# TUBB2A, Tubulin beta-2A chain in Homo sapiens (entries 1 to 266 of 799)

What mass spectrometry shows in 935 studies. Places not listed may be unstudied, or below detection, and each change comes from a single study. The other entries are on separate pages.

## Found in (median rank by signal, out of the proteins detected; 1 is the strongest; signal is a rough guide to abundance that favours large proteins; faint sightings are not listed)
- middle temporal gyrus: no. 2 of 3200 (1 study)
- premotor cortex: no. 3 of 3700 (1 study)
- temporal cortex: no. 4 of 5300 (1 study)
- CHP-212 cells: no. 3 of 1900 (1 study)
- sensorimotor cortex: no. 4 of 3200 (1 study)
- amygdala: no. 5 of 1700 (1 study)
- gingival fibroblasts (Homo sapiens with Human alphaherpesvirus 1): no. 9 of 5200 (1 study)
- iPSC-derived dopaminergic neurons: no. 12 of 8800 (1 study)
- temporal lobe: no. 8 of 3800 (1 study)
- brain: no. 11 of 4700 (5 studies, 1 to 68)
- cancer cell lines: no. 14 of 7300 (1 study)
- pancreatic β-like cell spheroids: no. 8 of 2400 (1 study)
- differentiated neural progenitor cells: no. 13 of 5900 (1 study)
- Purkinje cells: no. 10 of 3400 (1 study)
- trophectoderm-like cells: no. 18 of 8600 (1 study)
- NT2 cells: no. 16 of 6100 (2 studies, 5 to 26)
- occipital cortex: no. 14 of 3800 (1 study)
- parietal cortex: no. 14 of 3700 (1 study)
- brain organoids (Homo sapiens with Oropouche virus): no. 18 of 5200 (1 study)
- Mast97 cells: no. 27 of 8700 (1 study)
- iPSC-derived cortical neurons: no. 22 of 5500 (2 studies, 12 to 31)
- MAST109 cells: no. 29 of 8700 (1 study)
- retinal pigment epithelium: no. 27 of 7100 (1 study)
- white matter: no. 14 of 2000 (6 studies, 1 to 87)
- lymphoma cell lines: no. 32 of 9100 (1 study)
- medulla oblongata: no. 19 of 2900 (1 study)
- hippocampus: no. 23 of 4100 (4 studies, 2 to 73)
- glioblastoma tumor: no. 21 of 3100 (1 study)
- CD4+ CAR-T cells: no. 28 of 5100 (1 study)
- substantia nigra: no. 28 of 4800 (3 studies, 8 to 74)
- craniopharyngioma: no. 30 of 5300 (1 study)
- endometrium: no. 27 of 4000 (1 study)
- K029A cells: no. 36 of 6600 (1 study)
- KCNR cells: no. 42 of 8700 (1 study)
- iPSC-derived astrocytes (Homo sapiens with JC polyomavirus): no. 43 of 7600 (1 study)
- cholangiocytes: no. 45 of 7500 (1 study)
- NCI-H660 cells: no. 55 of 9500 (1 study)
- C-33 A cells: no. 24 of 1400 (1 study)
- brain parenchyma: no. 16 of 570 (1 study)
- Huh1 cells: no. 52 of 5900 (2 studies, 28 to 77)
- AGS cells: no. 50 of 5300 (3 studies, 36 to 66)
- MCF7-TR cells: no. 39 of 3100 (1 study)
- frontal cortex: no. 42 of 3500 (6 studies, 13 to 140)
- high-grade glioma: no. 44 of 3500 (2 studies, 16 to 72)
- iPSC-derived neurons: no. 63 of 6900 (3 studies, 10 to 3100)
- BJ fibroblasts: no. 40 of 2500 (1 study)
- entorhinal cortex: no. 56 of 4800 (1 study)
- urinary bladder: no. 56 of 4600 (1 study)
- induced neurons: no. 69 of 6700 (4 studies, 3 to 1400)
- iPSC-derived neural stem cells: no. 33 of 1500 (1 study)
- head and neck squamous cell carcinoma tumor: no. 82 of 9200 (1 study)
- CA1 region of hippocampus: no. 63 of 5300 (1 study)
- SiHa cells: no. 33 of 1400 (1 study)
- medulloblastoma: no. 78 of 7700 (2 studies, 30 to 130)
- PANC-1 cells: no. 75 of 6600 (5 studies, 15 to 2300)
- iPSC-derived neural stem cells (Homo sapiens with Zika virus): no. 36 of 1500 (1 study)
- LGG275 astrocytoma cells: no. 68 of 5300 (1 study)
- tonsil: no. 60 of 3600 (2 studies, 30 to 90)
- perirhinal cortex: no. 72 of 4900 (1 study)
- iPSC-derived neural stem cells (Homo sapiens with Dengue virus): no. 40 of 1500 (1 study)
- HK-2 cells: no. 70 of 4600 (2 studies, 17 to 120)
- prostate: no. 71 of 4700 (2 studies, 41 to 100)
- colon submucosa/wall: no. 58 of 3000 (1 study)
- midbrain organoids: no. 53 of 2500 (1 study)
- gastric tumor tissue immune cells: no. 44 of 1600 (1 study)
- skin organoid epidermis: no. 93 of 7100 (1 study)
- BT40 cells: no. 76 of 4600 (1 study)
- trigeminal ganglion: no. 55 of 2300 (1 study)
- lung fibroblasts on scaffold: no. 23 of 390 (1 study)
- dorsolateral prefrontal cortex: no. 62 of 2800 (1 study)
- HSB-2 cells: no. 70 of 3300 (1 study)
- iPSC-derived midbrain dopaminergic neurons: no. 100 of 6800 (2 studies, 13 to 190)
- colon cancer cells: no. 97 of 6100 (1 study)
- skeletal muscle organoids: no. 40 of 920 (1 study)
- umbilical vein endothelial cells: no. 110 of 5600 (4 studies, 33 to 920)
- iPSC-derived midbrain progenitor cells: no. 120 of 6700 (1 study)
- brain capillary: no. 29 of 390 (1 study)
- HMC3 cells: no. 130 of 8200 (1 study)
- SUP-T1 cells: no. 83 of 3100 (1 study)
- LOUCY cells: no. 91 of 3600 (1 study)
- gastric tumor tissue: no. 62 of 1500 (1 study)
- cultured adipocytes: no. 130 of 6000 (1 study)
- motor cortex: no. 91 of 3000 (1 study)
- placenta: no. 85 of 2500 (1 study)
- SEM cells: no. 160 of 8100 (1 study)
- cardiac fibroblasts: no. 100 of 3200 (2 studies, 85 to 120)
- NCI-H292 cells: no. 150 of 6000 (1 study)
- HPB-ALL cells: no. 110 of 3200 (1 study)
- articular chondrocytes: no. 170 of 7200 (1 study)
- gastric tumor stroma: no. 79 of 1500 (1 study)
- cerebral cortex: no. 120 of 3700 (5 studies, 5 to 2300)
- cerebral organoids: no. 150 of 5100 (8 studies, middle half 34 to 730)
- appendix: no. 95 of 2000 (1 study)
- ReN-derived astrocytes: no. 100 of 2300 (1 study)
- lung adenocarcinoma cells: no. 160 of 5600 (3 studies, 130 to 1900)
- ALL-SIL cells: no. 120 of 3300 (1 study)
- iPSC-derived skeletal muscle cells: no. 75 of 1200 (1 study)
- diffuse intrinsic pontine glioma cells: no. 110 of 2600 (1 study)
- KARPAS-45 cells: no. 130 of 3400 (1 study)
- small airway: no. 120 of 2600 (1 study)
- HBEC3-KT cells: no. 160 of 4600 (1 study)
- pheochromocytoma cells: no. 140 of 3600 (1 study)
- iPSC-derived astrocytes: no. 200 of 6800 (3 studies, 43 to 200)
- cerebellum: no. 140 of 3300 (3 studies, 23 to 730)
- PEER cells: no. 140 of 3400 (1 study)
- stem cell-derived islets: no. 170 of 4700 (1 study)
- SNU-475 cells: no. 78 of 1000 (1 study)
- brainstem organoids: no. 130 of 3000 (1 study)
- iPS cells: no. 190 of 5800 (2 studies, 66 to 310)
- HFF-1 cells (Homo sapiens with Monkeypox virus): no. 140 of 3000 (1 study)
- ACHN cells: no. 150 of 3400 (1 study)
- spinal cord: no. 74 of 820 (1 study)
- right atrial appendage: no. 170 of 3900 (1 study)
- mobilized peripheral blood CD34+ cells: no. 240 of 8300 (1 study)
- meibomian gland carcinoma cells: no. 160 of 3800 (1 study)
- paraganglioma: no. 160 of 3500 (1 study)
- organotypic epidermis: no. 220 of 6700 (1 study)
- prefrontal cortex: no. 110 of 1600 (3 studies, 69 to 830)
- subplate: no. 79 of 830 (1 study)
- SU-DIPGXIII cells: no. 140 of 2600 (1 study)
- HMEC-1 cells: no. 170 of 3300 (1 study)
- P12-ICHIKAWA cells: no. 170 of 3300 (1 study)
- SK-N-BE(2)-C cells: no. 210 of 4700 (1 study)
- intrahepatic cholangiocarcinoma cell lines: no. 160 of 2700 (1 study)
- exocrine pancreas: no. 250 of 6700 (1 study)
- UPMM2 cells: no. 170 of 3000 (1 study)
- MelJuSo cells: no. 260 of 6700 (1 study)
- cerebral arteries: no. 66 of 430 (1 study)
- naive pluripotent stem cells: no. 210 of 4300 (1 study)
- MIA PaCa-2 cells: no. 230 of 5200 (8 studies, middle half 110 to 700)
- RCC4 cells: no. 270 of 6300 (1 study)
- CCRF-CEM cells: no. 210 of 3600 (1 study)
- ECRF24 cells: no. 200 of 3300 (1 study)
- 143B cells: no. 240 of 4500 (1 study)
- anus: no. 180 of 2600 (1 study)
- cortical neurons: no. 170 of 2200 (1 study)
- skin fibroblasts: no. 240 of 4500 (5 studies, 62 to 310)
- neural stem cells: no. 330 of 8400 (2 studies, 160 to 500)
- hESC-derived organoids: no. 310 of 7200 (1 study)
- iPSC-derived cardiomyocytes: no. 210 of 3300 (5 studies, 18 to 650)
- thyroid: no. 160 of 1900 (3 studies, 71 to 890)
- MOLT-16 cells: no. 220 of 3400 (1 study)
- BE(2)-C cells: no. 280 of 5400 (2 studies, 270 to 300)
- leukemic stem/progenitor cells: no. 340 of 7800 (1 study)
- Caki-2 cells: no. 220 of 3300 (1 study)
- subcutaneous adipose tissue: no. 250 of 3900 (3 studies, 190 to 320)
- EA.hy926 cells: no. 350 of 7900 (2 studies, 74 to 630)
- MNT-1 cells: no. 300 of 5800 (2 studies, 200 to 410)
- seminal vesicle: no. 170 of 1800 (1 study)
- EGI-1 cells: no. 310 of 5800 (1 study)
- hair shaft: no. 85 of 440 (2 studies, 37 to 130)
- cortical organoids: no. 260 of 4100 (4 studies, 140 to 1200)
- HCC38 cells: no. 130 of 960 (1 study)
- DKFZ-BT66 cells: no. 320 of 5700 (1 study)
- DKFZ-BT40 cells: no. 320 of 5600 (1 study)
- melanoma: no. 350 of 6100 (2 studies, 160 to 530)
- adipose-derived stem cells: no. 250 of 3100 (1 study)
- A2780 cells: no. 390 of 7600 (2 studies, 110 to 680)
- striatum: no. 130 of 840 (1 study)
- keratinocytes: no. 300 of 4400 (2 studies, 270 to 330)
- A549 cells (Homo sapiens with Influenza B virus): no. 340 of 5300 (1 study)
- SW48 cells: no. 270 of 3400 (1 study)
- bone marrow mesenchymal progenitor cells: no. 280 of 3500 (1 study)
- primary hepatocytes: no. 330 of 4900 (3 studies, 220 to 440)
- honeycomb cyst airway: no. 280 of 3500 (1 study)
- colorectal tumor: no. 330 of 4700 (4 studies, 78 to 1700)
- thoracic aorta: no. 400 of 6800 (1 study)
- UPMM3 cells: no. 280 of 3200 (1 study)
- neural retina: no. 140 of 810 (1 study)
- WI-38 cells: no. 250 of 2500 (1 study)
- H1299 cells: no. 440 of 7500 (2 studies, 360 to 510)
- T24 cells: no. 390 of 6100 (2 studies, 180 to 610)
- BT-474 cells: no. 390 of 5800 (4 studies, 92 to 2200)
- dermal fibroblasts: no. 390 of 5800 (7 studies, 51 to 1000)
- HT-29 cells: no. 470 of 8300 (4 studies, 220 to 1100)
- SW480 cells: no. 440 of 6900 (5 studies, 84 to 4000)
- fibroblasts: no. 360 of 4700 (3 studies, 300 to 1800)
- coronary artery smooth muscle cells: no. 330 of 3800 (1 study)
- glomeruli: no. 330 of 3800 (2 studies, 320 to 350)
- cerebellar white matter: no. 160 of 890 (1 study)
- B cells: no. 380 of 4900 (2 studies, 150 to 600)
- kidney tubules: no. 380 of 5000 (1 study)
- glioblastoma: no. 290 of 2700 (6 studies, 10 to 2100)
- SH-SY5Y cells: no. 460 of 7100 (12 studies, middle half 120 to 830)
- neuroblastoma cells: no. 160 of 800 (1 study)
- intestinal organoid monolayers (Homo sapiens with microbial community): no. 440 of 6300 (1 study)
- induced pluripotent stem cells: no. 480 of 7500 (12 studies, middle half 170 to 710)
- cardiac microtissue: no. 330 of 3300 (1 study)
- trophoblast stem cells: no. 420 of 5200 (2 studies, 420 to 430)
- mitral valve: no. 320 of 3000 (1 study)
- A-498 cells: no. 340 of 3300 (1 study)
- glioblastoma primary cells: no. 330 of 3200 (1 study)
- neural progenitor cells: no. 410 of 4700 (4 studies, 48 to 780)
- U251 cells: no. 460 of 5700 (2 studies, 380 to 530)
- OCI-AML3 cells: no. 390 of 4100 (1 study)
- GAMG cells: no. 500 of 6600 (1 study)
- HEK293T cells: no. 490 of 6300 (22 studies, middle half 260 to 1500)
- gingiva: no. 240 of 1400 (1 study)
- pancreatic neuroendocrine neoplasm: no. 520 of 7000 (1 study)
- cardiac organoids: no. 450 of 5000 (2 studies, 17 to 880)
- Ewing sarcoma xenograft tumors (Homo sapiens with Mus musculus): no. 480 of 5600 (1 study)
- LS174T cells: no. 380 of 3500 (1 study)
- HepaRG cells: no. 310 of 2200 (3 studies, 32 to 1100)
- myotubes: no. 400 of 3500 (2 studies, 210 to 580)
- olfactory bulb: no. 350 of 2700 (1 study)
- myoblasts: no. 360 of 2700 (2 studies, 240 to 480)
- hTERT-BJ-5ta fibroblasts: no. 340 of 2300 (1 study)
- tumor interstitial fluid: no. 330 of 2200 (1 study)
- mesenchymal stem cells: no. 490 of 4800 (4 studies, 25 to 2700)
- BJ-5ta cells: no. 570 of 6400 (1 study)
- adrenal gland: no. 580 of 6300 (3 studies, 68 to 1200)
- glomerulus: no. 300 of 1600 (6 studies, 22 to 320)
- iPSC-derived microglia: no. 520 of 5000 (2 studies, 120 to 930)
- Hs 578T cells: no. 560 of 5600 (2 studies, 260 to 860)
- BT-549 cells: no. 570 of 5900 (4 studies, 130 to 2900)
- temporal artery: no. 490 of 4200 (1 study)
- metastatic pancreatic ductal adenocarcinoma tumor: no. 630 of 7000 (1 study)
- 22Rv1 cells: no. 540 of 5000 (4 studies, 480 to 3500)
- oral squamous cell carcinoma: no. 510 of 4600 (1 study)
- placental villi (Homo sapiens with Zika virus): no. 430 of 3200 (1 study)
- RPTEC/TERT1 cells: no. 500 of 4000 (1 study)
- VCaP cells: no. 670 of 7100 (1 study)
- SK-MEL-239 cells: no. 550 of 4700 (1 study)
- AC16 cells: no. 650 of 6500 (2 studies, 55 to 1200)
- heart: no. 520 of 4200 (3 studies, 280 to 980)
- HFFF2 cells: no. 680 of 6700 (1 study)
- visceral adipose tissue: no. 330 of 1600 (1 study)
- liver: no. 570 of 4800 (16 studies, middle half 290 to 750)
- pluripotent stem cell-derived neurons: no. 530 of 4100 (1 study)
- HFF-1 cells: no. 570 of 4700 (4 studies, 47 to 1200)
- astrocytes: no. 540 of 4000 (3 studies, 90 to 2100)
- skin: no. 510 of 3400 (11 studies, middle half 300 to 650)
- cerebellar cortex: no. 290 of 1100 (2 studies, 200 to 390)
- HGEK-16 gingival keratinocytes (Homo sapiens with Aggregatibacter actinomycetemcomitans): no. 510 of 3300 (1 study)
- dorsal subventricular zone: no. 250 of 770 (1 study)
- pancreas: no. 610 of 4500 (5 studies, 200 to 1000)
- esophagus: no. 570 of 4000 (4 studies, 69 to 640)
- HGEK-16 gingival keratinocytes (Homo sapiens with Aggregatibacter aphrophilus): no. 530 of 3300 (1 study)
- glioma stem cells: no. 770 of 6800 (2 studies, 220 to 1300)
- sperm: no. 660 of 5000 (3 studies, 620 to 1700)
- stratum corneum: no. 560 of 3500 (1 study)
- HUVEC: no. 760 of 6500 (3 studies, 230 to 1800)
- mammary gland: no. 290 of 950 (1 study)
- thyroid gland: no. 600 of 4100 (2 studies, 530 to 670)
- trophectoderm stem cells: no. 510 of 3000 (1 study)
- myoblasts (Homo sapiens with Zika virus): no. 540 of 3300 (1 study)
- circulating osteoprogenitor cells: no. 500 of 2900 (1 study)
- melanoma tumor: no. 500 of 2700 (1 study)
- induced hepatocytes: no. 750 of 5900 (1 study)
- anterior lens capsule: no. 740 of 5500 (1 study)
- UPMD2 cells: no. 570 of 3200 (1 study)
- OVCAR-8 cells: no. 800 of 6000 (1 study)
- U2OS cells: no. 840 of 6600 (11 studies, middle half 490 to 2300)
- colon mucosa: no. 670 of 4200 (3 studies, 330 to 960)
- HGEK-16 gingival keratinocytes (Homo sapiens with Aggregatibacter aphrophilus with Aggregatibacter actinomycetemcomitans): no. 600 of 3300 (1 study)
- fibroblastic foci: no. 550 of 2700 (1 study)
- cartilage: no. 260 of 620 (1 study)
- outer annulus fibrosus: no. 410 of 1500 (1 study)
- skull: no. 610 of 3300 (1 study)
- occipital artery: no. 690 of 4200 (1 study)
- H441 cells: no. 930 of 7700 (2 studies, 250 to 1600)
- HCCLM3 cells: no. 820 of 5800 (1 study)
- monocyte-derived macrophages: no. 700 of 4300 (7 studies, 140 to 3400)
- breast: no. 560 of 2600 (3 studies, 280 to 2100)
- hepatocyte spheroids: no. 660 of 3700 (1 study)
- transplanted colon organoids: no. 750 of 4700 (1 study)